Title: PF3D7_0618100, Uncharacterized protein, Plasmodium falciparum [C6KT21]

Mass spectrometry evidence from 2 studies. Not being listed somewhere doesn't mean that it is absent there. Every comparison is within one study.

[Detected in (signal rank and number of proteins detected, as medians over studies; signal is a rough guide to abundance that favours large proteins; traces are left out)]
gametocytes: no. 2000 of 4300 (1 study)
cultured cells: no. 2700 of 4100 (1 study)
asexual blood stage (Plasmodium falciparum with Homo sapiens): no. 3300 of 5900 (1 study)